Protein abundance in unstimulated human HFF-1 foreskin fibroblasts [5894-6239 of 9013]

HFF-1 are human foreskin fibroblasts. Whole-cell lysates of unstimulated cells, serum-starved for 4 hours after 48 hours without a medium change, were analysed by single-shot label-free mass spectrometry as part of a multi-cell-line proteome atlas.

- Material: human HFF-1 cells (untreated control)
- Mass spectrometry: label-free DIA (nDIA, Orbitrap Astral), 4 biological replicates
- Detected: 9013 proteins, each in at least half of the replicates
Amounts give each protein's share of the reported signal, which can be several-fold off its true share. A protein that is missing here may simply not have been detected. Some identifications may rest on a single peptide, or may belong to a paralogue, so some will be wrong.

- UBL3, Ubiquitin-like protein 3  9.6 ppm
- AFF4, AF4/FMR2 family member 4  9.6 ppm
- VAT1L, Synaptic vesicle membrane protein VAT-1 homolog-like  9.5 ppm
- CDC42EP5, Cdc42 effector protein 5  9.5 ppm
- SYF2, Pre-mRNA-splicing factor SYF2  9.5 ppm
- SRGAP3, SLIT-ROBO Rho GTPase-activating protein 3  9.5 ppm
- RAB30, Ras-related protein Rab-30  9.5 ppm
- KCNAB2, Voltage-gated potassium channel subunit beta-2  9.5 ppm
- PXK, PX domain-containing protein kinase-like protein  9.5 ppm
- ABCC5, ATP-binding cassette sub-family C member 5  9.5 ppm
- SMARCD1, SWI/SNF-related matrix-associated actin-dependent regulator of chromatin subfamily D member 1  9.5 ppm
- SLC37A4, Glucose-6-phosphate exchanger SLC37A4  9.5 ppm
- FOXK2, Forkhead box protein K2  9.5 ppm
- MBLAC2, Acyl-coenzyme A thioesterase MBLAC2  9.5 ppm
- PRORP, Mitochondrial ribonuclease P catalytic subunit  9.5 ppm
- PUS7L, Pseudouridylate synthase PUS7L  9.5 ppm
- METTL15P1, Putative methyltransferase-like protein 15P1  9.5 ppm
- SMARCAL1, SWI/SNF-related matrix-associated actin-dependent regulator of chromatin subfamily A-like protein 1  9.5 ppm
- OPHN1, Oligophrenin-1  9.5 ppm
- PKIG, cAMP-dependent protein kinase inhibitor gamma  9.5 ppm
- NKIRAS2, NF-kappa-B inhibitor-interacting Ras-like protein 2  9.5 ppm
- ASH1L, Histone-lysine N-methyltransferase ASH1L  9.5 ppm
- PRXL2C, Peroxiredoxin-like 2C  9.5 ppm
- KRT10, Keratin, type I cytoskeletal 10  9.4 ppm
- SENP1, Sentrin-specific protease 1  9.4 ppm
- SUPT7L, STAGA complex 65 subunit gamma  9.4 ppm
- WWC2, Protein WWC2  9.4 ppm
- ELP4, Elongator complex protein 4  9.4 ppm
- HPS3, BLOC-2 complex member HPS3  9.4 ppm
- DNA2, DNA replication ATP-dependent helicase/nuclease DNA2  9.4 ppm
- TXNDC15, Thioredoxin domain-containing protein 15  9.4 ppm
- EDEM3, ER degradation-enhancing alpha-mannosidase-like protein 3  9.4 ppm
- PIK3CG, Phosphatidylinositol 4,5-bisphosphate 3-kinase catalytic subunit gamma isoform  9.4 ppm
- ZFYVE26, Zinc finger FYVE domain-containing protein 26  9.4 ppm
- MTMR14, Phosphatidylinositol-3,5-bisphosphate 3-phosphatase MTMR14  9.4 ppm
- THOC7, THO complex subunit 7  9.4 ppm
- DGAT1, Diacylglycerol O-acyltransferase 1  9.4 ppm
- SESN2, Sestrin-2  9.4 ppm
- RANBP10, Ran-binding protein 10  9.4 ppm
- KCTD18, BTB/POZ domain-containing protein KCTD18  9.4 ppm
- TAF7, Transcription initiation factor TFIID subunit 7  9.4 ppm
- SDE2, Splicing regulator SDE2  9.4 ppm
- DHFR2, Dihydrofolate reductase 2, mitochondrial  9.4 ppm
- RBM24, RNA-binding protein 24  9.4 ppm
- PITX2, Pituitary homeobox 2  9.4 ppm
- FGF13, Fibroblast growth factor 13  9.3 ppm
- ZMYM3, Zinc finger MYM-type protein 3  9.3 ppm
- SNX21, Sorting nexin-21  9.3 ppm
- PLXNC1, Plexin-C1  9.3 ppm
- GALNT5, Polypeptide N-acetylgalactosaminyltransferase 5  9.3 ppm
- SNUPN, Snurportin-1  9.3 ppm
- NUP42, Nucleoporin NUP42  9.3 ppm
- MICOS10, MICOS complex subunit MIC10  9.3 ppm
- CEP290, Centrosomal protein of 290 kDa  9.3 ppm
- TDP1, Tyrosyl-DNA phosphodiesterase 1  9.3 ppm
- SELENOS, Selenoprotein S  9.3 ppm
- TCTN3, Tectonic-3  9.3 ppm
- TEP1, Telomerase protein component 1  9.3 ppm
- THBS3, Thrombospondin-3  9.3 ppm
- C1orf50, Uncharacterized protein C1orf50  9.3 ppm
- IFITM2, Interferon-induced transmembrane protein 2  9.3 ppm
- ETNK1, Ethanolamine kinase 1  9.3 ppm
- RSRC2, Arginine/serine-rich coiled-coil protein 2  9.3 ppm
- FKBP5, Peptidyl-prolyl cis-trans isomerase FKBP5  9.3 ppm
- NRBP2, Nuclear receptor-binding protein 2  9.3 ppm
- DDHD2, Triacylglycerol hydrolase DDHD2  9.3 ppm
- RPS6KA1, Ribosomal protein S6 kinase alpha-1  9.3 ppm
- SLC25A17, Peroxisomal membrane protein PMP34  9.2 ppm
- KLHDC4, Kelch domain-containing protein 4  9.2 ppm
- TIMM23, Mitochondrial import inner membrane translocase subunit Tim23  9.2 ppm
- NUBPL, Iron-sulfur cluster transfer protein NUBPL  9.2 ppm
- RIOK2, Serine/threonine-protein kinase RIO2  9.2 ppm
- KRT23, Keratin, type I cytoskeletal 23  9.2 ppm
- SRCAP, Helicase SRCAP  9.2 ppm
- CBLB, E3 ubiquitin-protein ligase CBL-B  9.2 ppm
- STXBP4, Syntaxin-binding protein 4  9.2 ppm
- BIRC2, Baculoviral IAP repeat-containing protein 2  9.2 ppm
- MRPL32, Large ribosomal subunit protein bL32m  9.2 ppm
- ZGPAT, Zinc finger CCCH-type with G patch domain-containing protein  9.2 ppm
- IGF1R, Insulin-like growth factor 1 receptor  9.2 ppm
- DHX40, Probable ATP-dependent RNA helicase DHX40  9.2 ppm
- GET1, Guided entry of tail-anchored proteins factor 1  9.2 ppm
- C6orf47, Uncharacterized protein C6orf47  9.2 ppm
- ZCCHC17, Zinc finger CCHC domain-containing protein 17  9.2 ppm
- NCAPG2, Condensin-2 complex subunit G2  9.2 ppm
- NR2C2AP, Nuclear receptor 2C2-associated protein  9.2 ppm
- ZYG11B, Protein zyg-11 homolog B  9.2 ppm
- COL4A1, Collagen alpha-1(IV) chain  9.1 ppm
- KDELR3, ER lumen protein-retaining receptor 3  9.1 ppm
- PCDH18, Protocadherin-18  9.1 ppm
- KMT2A, Histone-lysine N-methyltransferase 2A  9.1 ppm
- SSC5D, Soluble scavenger receptor cysteine-rich domain-containing protein SSC5D  9.1 ppm
- SLC16A7, Monocarboxylate transporter 2  9.1 ppm
- CHPF, Chondroitin sulfate synthase 2  9.1 ppm
- INTS2, Integrator complex subunit 2  9.1 ppm
- AHDC1, Transcription factor Gibbin  9.1 ppm
- RARG, Retinoic acid receptor gamma  9.1 ppm
- LIG4, DNA ligase 4  9.1 ppm
- KRIT1, Krev interaction trapped protein 1  9.1 ppm
- VPS72, Vacuolar protein sorting-associated protein 72 homolog  9.1 ppm
- TPST2, Protein-tyrosine sulfotransferase 2  9.1 ppm
- ALS2, Alsin  9.1 ppm
- TAF12, Transcription initiation factor TFIID subunit 12  9.1 ppm
- MED10, Mediator of RNA polymerase II transcription subunit 10  9.1 ppm
- PAFAH2, Platelet-activating factor acetylhydrolase 2, cytoplasmic  9.1 ppm
- SLC25A46, Mitochondrial outer membrane protein SLC25A46  9.1 ppm
- PFKFB2, 6-phosphofructo-2-kinase/fructose-2,6-bisphosphatase 2  9.1 ppm
- POLR3C, DNA-directed RNA polymerase III subunit RPC3  9.1 ppm
- ERAL1, GTPase Era, mitochondrial  9.1 ppm
- SPC24, Kinetochore protein Spc24  9.1 ppm
- MED28, Mediator of RNA polymerase II transcription subunit 28  9.1 ppm
- TOM1L1, TOM1-like protein 1  9 ppm
- BCL9L, B-cell CLL/lymphoma 9-like protein  9 ppm
- RBSN, Rabenosyn-5  9 ppm
- ATXN1, Ataxin-1  9 ppm
- FST, Follistatin  9 ppm
- RFK, Riboflavin kinase  9 ppm
- SHKBP1, SH3KBP1-binding protein 1  9 ppm
- MTIF3, Translation initiation factor IF-3, mitochondrial  9 ppm
- DLG4, Disks large homolog 4  9 ppm
- DNAJB14, DnaJ homolog subfamily B member 14  9 ppm
- TOP3B, DNA topoisomerase 3-beta-1  9 ppm
- ARHGEF28, Rho guanine nucleotide exchange factor 28  9 ppm
- MORC3, MORC family CW-type zinc finger protein 3  9 ppm
- SH3BP2, SH3 domain-binding protein 2  9 ppm
- SLC25A16, Solute carrier family 25 member 16  9 ppm
- DYRK1B, Dual specificity tyrosine-phosphorylation-regulated kinase 1B  9 ppm
- TASOR2, Protein TASOR 2  9 ppm
- MCRS1, Microspherule protein 1  9 ppm
- ZNF318, Zinc finger protein 318  9 ppm
- MMAA, Methylmalonic aciduria type A protein, mitochondrial  9 ppm
- TCEA3, Transcription elongation factor A protein 3  9 ppm
- SPG21, Maspardin  9 ppm
- NISCH, Nischarin  9 ppm
- CHDH, Choline dehydrogenase, mitochondrial  8.9 ppm
- SMYD2, N-lysine methyltransferase SMYD2  8.9 ppm
- COX19, Cytochrome c oxidase assembly protein COX19  8.9 ppm
- MPP2, MAGUK p55 subfamily member 2  8.9 ppm
- PHF3, PHD finger protein 3  8.9 ppm
- SLC9A7, Sodium/hydrogen exchanger 7  8.9 ppm
- GNPTG, N-acetylglucosamine-1-phosphotransferase subunit gamma  8.9 ppm
- ATP5IF1, ATPase inhibitor, mitochondrial  8.9 ppm
- VMA22, Vacuolar ATPase assembly protein VMA22  8.9 ppm
- IQCJ-SCHIP1, IQCJ-SCHIP1 readthrough transcript protein  8.9 ppm
- LTBP4, Latent-transforming growth factor beta-binding protein 4  8.9 ppm
- TMEM181, Transmembrane protein 181  8.9 ppm
- TMEM223, Transmembrane protein 223  8.9 ppm
- TANC1, Protein TANC1  8.9 ppm
- MMP2, 72 kDa type IV collagenase  8.9 ppm
- TRMT61B, tRNA (adenine(58)-N(1))-methyltransferase, mitochondrial  8.9 ppm
- BCKDHB, 2-oxoisovalerate dehydrogenase subunit beta, mitochondrial  8.9 ppm
- SUOX, Sulfite oxidase, mitochondrial  8.9 ppm
- TMEM47, Transmembrane protein 47  8.9 ppm
- HIRIP3, HIRA-interacting protein 3  8.9 ppm
- RIC1, Guanine nucleotide exchange factor subunit RIC1  8.9 ppm
- SLC49A4, Solute carrier family 49 member 4  8.9 ppm
- C2orf76, UPF0538 protein C2orf76  8.9 ppm
- RNASEH2B, Ribonuclease H2 subunit B  8.9 ppm
- PIAS2, E3 SUMO-protein ligase PIAS2  8.9 ppm
- SMAD4, Mothers against decapentaplegic homolog 4  8.9 ppm
- TULP3, Tubby-related protein 3  8.8 ppm
- FAM83H, Protein FAM83H  8.8 ppm
- PCIF1, mRNA (2'-O-methyladenosine-N(6)-)-methyltransferase  8.8 ppm
- SSNA1, Microtubule nucleation factor SSNA1  8.8 ppm
- SUSD2, Sushi domain-containing protein 2  8.8 ppm
- GPAT3, Glycerol-3-phosphate acyltransferase 3  8.8 ppm
- SIRT7, NAD-dependent protein deacetylase sirtuin-7  8.8 ppm
- C2orf49, Ashwin  8.8 ppm
- MT-CO3, Cytochrome c oxidase subunit 3  8.8 ppm
- PANK3, Pantothenate kinase 3  8.8 ppm
- SLC16A2, Monocarboxylate transporter 8  8.8 ppm
- ARHGAP23, Rho GTPase-activating protein 23  8.8 ppm
- B4GALT7, Beta-1,4-galactosyltransferase 7  8.8 ppm
- LZTR1, Leucine-zipper-like transcriptional regulator 1  8.8 ppm
- ABHD4, (Lyso)-N-acylphosphatidylethanolamine lipase  8.8 ppm
- GCFC2, Intron Large complex component GCFC2  8.8 ppm
- MED29, Mediator of RNA polymerase II transcription subunit 29  8.8 ppm
- CSNK1G2, Casein kinase I isoform gamma-2  8.7 ppm
- HABP4, Intracellular hyaluronan-binding protein 4  8.7 ppm
- YEATS2, YEATS domain-containing protein 2  8.7 ppm
- SYDE1, Rho GTPase-activating protein SYDE1  8.7 ppm
- TGFBR3, Transforming growth factor beta receptor type 3  8.7 ppm
- COL5A2, Collagen alpha-2(V) chain  8.7 ppm
- UBTD2, Ubiquitin domain-containing protein 2  8.7 ppm
- PCBD2, Pterin-4-alpha-carbinolamine dehydratase 2  8.7 ppm
- GPATCH4, G patch domain-containing protein 4  8.7 ppm
- SAYSD1, SAYSvFN domain-containing protein 1  8.7 ppm
- SLC25A35, Solute carrier family 25 member 35  8.7 ppm
- ANKRD26, Ankyrin repeat domain-containing protein 26  8.7 ppm
- GASK1B, Golgi-associated kinase 1B  8.7 ppm
- DDX60L, Probable ATP-dependent RNA helicase DDX60-like  8.7 ppm
- SPC25, Kinetochore protein Spc25  8.7 ppm
- RAB24, Ras-related protein Rab-24  8.7 ppm
- DMAC2, Distal membrane-arm assembly complex protein 2  8.7 ppm
- RIOK3, Serine/threonine-protein kinase RIO3  8.6 ppm
- ARMH3, Armadillo-like helical domain-containing protein 3  8.6 ppm
- DIPK1A, Divergent protein kinase domain 1A  8.6 ppm
- DMXL2, DmX-like protein 2  8.6 ppm
- ROR1, Inactive tyrosine-protein kinase transmembrane receptor ROR1  8.6 ppm
- KIF11, Kinesin-like protein KIF11  8.6 ppm
- RNASEL, 2-5A-dependent ribonuclease  8.6 ppm
- HSP90AB4P, Putative heat shock protein HSP 90-beta 4  8.6 ppm
- CEP41, Centrosomal protein of 41 kDa  8.6 ppm
- DIAPH3, Protein diaphanous homolog 3  8.6 ppm
- STK17B, Serine/threonine-protein kinase 17B  8.6 ppm
- TRABD, TraB domain-containing protein  8.6 ppm
- MOCS1, Molybdenum cofactor biosynthesis protein 1  8.6 ppm
- YJU2, Splicing factor YJU2  8.6 ppm
- TRAPPC13, Trafficking protein particle complex subunit 13  8.6 ppm
- NAA38, N-alpha-acetyltransferase 38, NatC auxiliary subunit  8.6 ppm
- AK4, Adenylate kinase 4, mitochondrial  8.6 ppm
- DTD2, D-aminoacyl-tRNA deacylase 2  8.6 ppm
- NUDT11, Diphosphoinositol polyphosphate phosphohydrolase 3-beta  8.6 ppm
- NRF1, Nuclear respiratory factor 1  8.6 ppm
- INPP4A, Inositol polyphosphate-4-phosphatase type I A  8.5 ppm
- TUBG2, Tubulin gamma-2 chain  8.5 ppm
- WDR19, WD repeat-containing protein 19  8.5 ppm
- CIR1, Corepressor interacting with RBPJ 1  8.5 ppm
- CYLD, Ubiquitin carboxyl-terminal hydrolase CYLD  8.5 ppm
- RB1, Retinoblastoma-associated protein  8.5 ppm
- NFATC2IP, NFATC2-interacting protein  8.5 ppm
- CLCN5, H(+)/Cl(-) exchange transporter 5  8.5 ppm
- BBS2, BBSome complex member BBS2  8.5 ppm
- CCDC97, Coiled-coil domain-containing protein 97  8.5 ppm
- ITM2B, Integral membrane protein 2B  8.5 ppm
- NKIRAS1, NF-kappa-B inhibitor-interacting Ras-like protein 1  8.5 ppm
- OSBPL6, Oxysterol-binding protein-related protein 6  8.5 ppm
- BLTP2, Bridge-like lipid transfer protein family member 2  8.5 ppm
- KATNAL1, Katanin p60 ATPase-containing subunit A-like 1  8.5 ppm
- SLC4A5, Electrogenic sodium bicarbonate cotransporter 4  8.5 ppm
- AP4S1, AP-4 complex subunit sigma-1  8.5 ppm
- ZFYVE9, Zinc finger FYVE domain-containing protein 9  8.5 ppm
- RAB7B, Ras-related protein Rab-7b  8.5 ppm
- LRRC45, Leucine-rich repeat-containing protein 45  8.5 ppm
- RIN3, Ras and Rab interactor 3  8.5 ppm
- REEP4, Receptor expression-enhancing protein 4  8.5 ppm
- FCHSD2, F-BAR and double SH3 domains protein 2  8.5 ppm
- RPUSD3, Mitochondrial mRNA pseudouridine synthase RPUSD3  8.5 ppm
- AAR2, Protein AAR2 homolog  8.5 ppm
- EP400, E1A-binding protein p400  8.5 ppm
- TK1, Thymidine kinase, cytosolic  8.5 ppm
- MRAS, Ras-related protein M-Ras  8.5 ppm
- DIP2C, Disco-interacting protein 2 homolog C  8.5 ppm
- ZNF800, Zinc finger protein 800  8.5 ppm
- CALHM2, Calcium homeostasis modulator protein 2  8.4 ppm
- CACNB3, Voltage-dependent L-type calcium channel subunit beta-3  8.4 ppm
- FBXW11, F-box/WD repeat-containing protein 11  8.4 ppm
- MIF4GD, MIF4G domain-containing protein  8.4 ppm
- BTRC, F-box/WD repeat-containing protein 1A  8.4 ppm
- CDH4, Cadherin-4  8.4 ppm
- P4HTM, Transmembrane prolyl 4-hydroxylase  8.4 ppm
- WWP1, NEDD4-like E3 ubiquitin-protein ligase WWP1  8.4 ppm
- HFE, Hereditary hemochromatosis protein  8.4 ppm
- MERTK, Tyrosine-protein kinase Mer  8.4 ppm
- GNAZ, Guanine nucleotide-binding protein G(z) subunit alpha  8.4 ppm
- TANGO6, Transport and Golgi organization protein 6 homolog  8.4 ppm
- HLA-E, HLA class I histocompatibility antigen, alpha chain E  8.4 ppm
- ZNF526, Zinc finger protein 526  8.4 ppm
- SAMD1, Sterile alpha motif domain-containing protein 1  8.4 ppm
- WDR45, WD repeat domain phosphoinositide-interacting protein 4  8.4 ppm
- LRRC8D, Volume-regulated anion channel subunit LRRC8D  8.4 ppm
- FBP1, Fructose-1,6-bisphosphatase 1  8.4 ppm
- PHC2, Polyhomeotic-like protein 2  8.4 ppm
- RBM45, RNA-binding protein 45  8.4 ppm
- HAUS5, HAUS augmin-like complex subunit 5  8.4 ppm
- EFCAB14, EF-hand calcium-binding domain-containing protein 14  8.4 ppm
- PSMG4, Proteasome assembly chaperone 4  8.4 ppm
- EVI5, Ecotropic viral integration site 5 protein homolog  8.4 ppm
- BAK1, Bcl-2 homologous antagonist/killer  8.4 ppm
- BORCS7, BLOC-1-related complex subunit 7  8.4 ppm
- TECPR2, Tectonin beta-propeller repeat-containing protein 2  8.4 ppm
- FAM210B, Protein FAM210B, mitochondrial  8.4 ppm
- NECTIN1, Nectin-1  8.3 ppm
- INTS10, Integrator complex subunit 10  8.3 ppm
- SLC25A15, Mitochondrial ornithine transporter 1  8.3 ppm
- SNX11, Sorting nexin-11  8.3 ppm
- DAGLB, Diacylglycerol lipase-beta  8.3 ppm
- ARL6IP1, ADP-ribosylation factor-like protein 6-interacting protein 1  8.3 ppm
- MYO1G, Unconventional myosin-Ig  8.3 ppm
- SMARCAD1, SWI/SNF-related matrix-associated actin-dependent regulator of chromatin subfamily A containing DEAD/H box 1  8.3 ppm
- FKRP, Ribitol 5-phosphate transferase FKRP  8.3 ppm
- MRPS21, Small ribosomal subunit protein bS21m  8.3 ppm
- LRRC20, Leucine-rich repeat-containing protein 20  8.3 ppm
- TTL, Tubulin--tyrosine ligase  8.3 ppm
- CC2D2A, Coiled-coil and C2 domain-containing protein 2A  8.3 ppm
- RSRC1, Serine/Arginine-related protein 53  8.3 ppm
- PLXND1, Plexin-D1  8.3 ppm
- WASF3, Actin-binding protein WASF3  8.3 ppm
- MAOA, Amine oxidase [flavin-containing] A  8.3 ppm
- HIRA, Protein HIRA  8.3 ppm
- DICER1, Endoribonuclease Dicer  8.3 ppm
- CDKN2A, Cyclin-dependent kinase inhibitor 2A  8.3 ppm
- ACBD7, Acyl-CoA-binding domain-containing protein 7  8.2 ppm
- TERF2, Telomeric repeat-binding factor 2  8.2 ppm
- SLC12A5, Solute carrier family 12 member 5  8.2 ppm
- PEX13, Peroxisomal membrane protein PEX13  8.2 ppm
- MAPKAP1, Target of rapamycin complex 2 subunit MAPKAP1  8.2 ppm
- MBD4, Methyl-CpG-binding domain protein 4  8.2 ppm
- SLC35B3, Adenosine 3'-phospho 5'-phosphosulfate transporter 2  8.2 ppm
- DPY19L3, Protein C-mannosyl-transferase DPY19L3  8.2 ppm
- AKAP1, A-kinase anchor protein 1, mitochondrial  8.2 ppm
- ATP13A3, Polyamine-transporting ATPase 13A3  8.2 ppm
- SP110, Sp110 nuclear body protein  8.2 ppm
- NFRKB, Nuclear factor related to kappa-B-binding protein  8.2 ppm
- NUDT12, NAD-capped RNA hydrolase NUDT12  8.2 ppm
- GGT5, Glutathione hydrolase 5 proenzyme  8.2 ppm
- EHMT2, Histone-lysine N-methyltransferase EHMT2  8.2 ppm
- CCDC71L, Coiled-coil domain-containing protein 71L  8.2 ppm
- ZFP36L2, mRNA decay activator protein ZFP36L2  8.2 ppm
- KLHL9, Kelch-like protein 9  8.2 ppm
- TFPT, TCF3 fusion partner  8.2 ppm
- BRD9, Bromodomain-containing protein 9  8.2 ppm
- GID8, Glucose-induced degradation protein 8 homolog  8.2 ppm
- FHOD3, FH1/FH2 domain-containing protein 3  8.2 ppm
- GAS2L1, GAS2-like protein 1  8.2 ppm
- RBM6, RNA-binding protein 6  8.2 ppm
- APH1A, Gamma-secretase subunit APH-1A  8.2 ppm
- HSPA12B, Heat shock 70 kDa protein 12B  8.1 ppm
- TFPI, Tissue factor pathway inhibitor  8.1 ppm
- MED30, Mediator of RNA polymerase II transcription subunit 30  8.1 ppm
- NBEAL2, Neurobeachin-like protein 2  8.1 ppm
- HAX1, HCLS1-associated protein X-1  8.1 ppm
- CDK13, Cyclin-dependent kinase 13  8.1 ppm
- TAF3, Transcription initiation factor TFIID subunit 3  8.1 ppm
- MADD, MAP kinase-activating death domain protein  8.1 ppm
- SEC14L1, SEC14-like protein 1  8.1 ppm
- CCNDBP1, Cyclin-D1-binding protein 1  8.1 ppm
- MAPK7, Mitogen-activated protein kinase 7  8.1 ppm
- INTS9, Integrator complex subunit 9  8.1 ppm
- PBX1, Pre-B-cell leukemia transcription factor 1  8.1 ppm
- HAUS6, HAUS augmin-like complex subunit 6  8.1 ppm
- ARMCX6, Protein ARMCX6  8.1 ppm
- ZMIZ1, Zinc finger MIZ domain-containing protein 1  8.1 ppm
- RAI1, Retinoic acid-induced protein 1  8.1 ppm
- SUSD5, Sushi domain-containing protein 5  8.1 ppm
- USP16, Ubiquitin carboxyl-terminal hydrolase 16  8.1 ppm
- HEG1, Protein HEG homolog 1  8.1 ppm
- TMEM184C, Transmembrane protein 184C  8.1 ppm
- CTBS, Di-N-acetylchitobiase  8.1 ppm
- MTX3, Metaxin-3  8.1 ppm
- CTSS, Cathepsin S  8.1 ppm
- CRTC2, CREB-regulated transcription coactivator 2  8.1 ppm
- DDA1, DET1- and DDB1-associated protein 1  8.1 ppm
- DCUN1D3, DCN1-like protein 3  8.1 ppm
- EIF1, Eukaryotic translation initiation factor 1  8.1 ppm
- MON1B, Vacuolar fusion protein MON1 homolog B  8 ppm